Title: E0CYV9 Uncharacterized protein C4orf54 homolog, Mus musculus

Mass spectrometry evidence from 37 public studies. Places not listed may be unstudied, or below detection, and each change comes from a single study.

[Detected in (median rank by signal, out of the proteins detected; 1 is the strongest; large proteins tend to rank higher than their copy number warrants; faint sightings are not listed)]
- muscle	rank 1100 of 3500 (2 studies, 630 to 1500)
- muscle-tendon junction	rank 1200 of 3400 (1 study)
- colon	rank 1700 of 6000 (2 studies, 1200 to 2100)
- soleus muscle	rank 1600 of 4900 (4 studies, 720 to 1700)
- heart left ventricle	rank 1700 of 5100 (1 study)
- gastrocnemius muscle	rank 1500 of 3800 (4 studies, 1200 to 2100)
- left ventricle	rank 2000 of 4800 (3 studies, 1700 to 2500)
- skeletal muscle	rank 1900 of 3800 (7 studies, 1100 to 3200)
- tibialis anterior muscle	rank 1800 of 3000 (1 study)
- right ventricle	rank 2400 of 4800 (2 studies, 2000 to 2800)
- C2C12 cells	rank 3200 of 6100 (2 studies, 3100 to 3300)
- CGR8 cells	rank 3400 of 6000 (1 study)
- cardiac outflow tract	rank 4000 of 6200 (1 study)

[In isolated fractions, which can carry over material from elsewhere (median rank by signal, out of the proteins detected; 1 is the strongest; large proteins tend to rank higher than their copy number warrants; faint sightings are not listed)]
- skeletal muscle, insoluble fraction	rank 310 of 1800 (1 study)
- cerebellum, synaptic membranes	rank 450 of 3000 (1 study)
- prefrontal cortex, synaptic membranes	rank 460 of 3100 (1 study)
- heart, decellularized extracellular matrix	rank 780 of 2600 (1 study)
- C2C12 cells, nucleus	rank 1300 of 5800 (1 study)
- heart left ventricle, soluble fraction	rank 1400 of 5500 (1 study)

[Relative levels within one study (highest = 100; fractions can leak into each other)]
- skeletal muscle 100, heart 39

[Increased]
- Dysferlin knockout vs wild type, both after transverse aortic constriction, in isolated left ventricular cardiomyocytes of adult mice: 1.6-fold (n=9)
- transverse aortic constriction (7 days) vs sham surgery (7 days), in heart tissue of adult mice: 1.8-fold (n=4)
- AAV wild-type Rbm20 vs PBS, in wild-type mice, in hearts of mice: 1.5-fold (n=4)
- Rbm20-R636Q homozygous (DCM) vs wild type, both given PBS, in hearts of mice: 1.7-fold (n=4)
- homozygous R349P desmin knock-in vs wild type, type I fibers, in laser-microdissected type I fibers of soleus and tibialis anterior muscle from mice: 3.4-fold (n=3)

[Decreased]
- DSS colitis day 80 vs healthy, in decellularized extracellular matrix of colon from mice: 2.9-fold (n=5)
- COX10 knockout vs wild type, in gastrocnemius muscle of adult male mice: 1.7-fold (n=3)

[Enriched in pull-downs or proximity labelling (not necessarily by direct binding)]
- neurofascin-155-TurboID proximity labelling vs no-TurboID control, in streptavidin pull-downs from sternocleidomastoid muscle of biotin-injected mice: quantified only in Nfasc-TurboID (n=2)

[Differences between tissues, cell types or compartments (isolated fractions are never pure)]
- brain capillary fraction vs whole brain lysate, in Mus musculus: 21-fold lower (n=4)
- cerebellum vs hippocampus, males, in Mus musculus synaptic membranes: 2.4-fold higher (n=4)
- tendon vs central muscle, in soleus muscle of mice, dissected into parts: 6.3-fold lower (n=4)
- tendon vs muscle-tendon junction, in soleus muscle of mice, dissected into parts: 6.3-fold lower (n=4)

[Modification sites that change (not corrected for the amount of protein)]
- S1271 phosphorylation (E0CYV9): compound 258 (2 h) vs vehicle (2 h), in muscle bundles of mice: 1.8-fold higher (n=5)
- S1271 phosphorylation (E0CYV9): compound 258 (30 min) vs vehicle (30 min), in muscle bundles of mice: 2.1-fold higher (n=5)